## Mouse urine proteins after two weeks of hormone pellet treatment versus before treatment

Male mice received a subcutaneous steroid hormone pellet that in this model causes prostate enlargement and urinary outflow obstruction. Urine from the same animals was compared before implantation and two weeks later. Urine from untreated mice was not analysed, so changes from ageing or surgery are not excluded.

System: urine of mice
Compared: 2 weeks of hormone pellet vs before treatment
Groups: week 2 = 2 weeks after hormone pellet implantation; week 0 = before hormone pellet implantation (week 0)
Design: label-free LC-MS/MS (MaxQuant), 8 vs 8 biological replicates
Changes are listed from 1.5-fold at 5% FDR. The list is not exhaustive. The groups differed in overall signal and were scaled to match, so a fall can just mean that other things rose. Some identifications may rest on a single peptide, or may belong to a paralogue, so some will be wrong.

Of 159 proteins compared, 22 were higher and 16 lower in “week 2” than in “week 0”.

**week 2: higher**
Haptoglobin (Hp): 38×, 6/6 agree; Ceruloplasmin (Cp): 10×, 4/4 agree; NPC intracellular cholesterol transporter 2 (Npc2): 8.2×, 3/3 agree; Pregnancy zone protein (Pzp): 7.1×, 8/8 agree; Beta-glucuronidase (Gusb): 7.1×, 3/3 agree; Secretoglobin family 2B member 20 (Scgb2b20): 5.8×, 7/8 agree; Histone H2B type 1-P (Hist1h2bp): 5.2×, 8/8 agree; Major urinary protein 4 (Mup4): 4.7×, 7/8 agree; Cathepsin B (Ctsb): 4.7×, 4/4 agree; Cathepsin Z (Ctsz): 4.6×, 6/7 agree; Extracellular superoxide dismutase [Cu-Zn] (Sod3): 3.6×, 8/8 agree; SH3 domain-binding glutamic acid-rich-like protein 3 (Sh3bgrl3): 3.6×, 5/5 agree; Odorant-binding protein 1a (Obp1a): 3×, 7/8 agree; Serotransferrin (Tf): 3×, 7/8 agree; Hemopexin (Hpx): 2.7×, 7/7 agree; N-acetylgalactosamine-6-sulfatase (Galns): 2.3×, 8/8 agree; Basement membrane-specific heparan sulfate proteoglycan core protein (Hspg2): 2.2×, 5/5 agree; Superoxide dismutase [Cu-Zn] (Sod1): 2.1×, 6/8 agree; Angiotensin-converting enzyme (Ace): 2.1×, 8/8 agree; Odorant-binding protein 2a (Obp2a): 2.1×, 7/8 agree; Trefoil factor 2 (Tff2): 2×, 7/8 agree; N-acetylgalactosaminyltransferase 7 (Galnt7): 1.9×, 7/8 agree.

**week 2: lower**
Lymphocyte antigen 6C1 (Ly6c1): 42×, 6/6 agree; Lymphocyte antigen 6A-2/6E-1 (Ly6a): 16×, 8/8 agree; Kidney androgen-regulated protein (Kap): 8.6×, 5/5 agree; Lymphocyte antigen 86 (Ly86): 6.3×, 4/4 agree; Fibronectin (Fn1): 6.3×, 7/7 agree; Methanethiol oxidase (Selenbp1): 4.4×, 3/3 agree; Lymphocyte antigen 6D (Ly6d): 3.8×, 8/8 agree; Major urinary protein 3 (Mup3): 2.8×, 8/8 agree; Kallikrein-1 (Klk1): 2.7×, 8/8 agree; Deoxyribonuclease-1 (Dnase1): 2.5×, 8/8 agree; Major urinary protein 20 (Mup20): 2.4×, 7/8 agree; CD59A glycoprotein (Cd59a): 2.3×, 7/8 agree; Uromodulin (Umod): 2×, 8/8 agree; WAP four-disulfide core domain protein 2 (Wfdc2): 2×, 8/8 agree; Napsin-A (Napsa): 1.8×, 7/8 agree; Major urinary protein 6 (Mup6): 1.6×, 8/8 agree.

Acute-phase and iron-binding plasma proteins such as haptoglobin, ceruloplasmin, hemopexin and serotransferrin rise, together with lysosomal enzymes such as cathepsins B and Z and beta-glucuronidase. Several major urinary proteins fall, although Mup4 rises. Early inflammation from pellet implantation may contribute at this time point.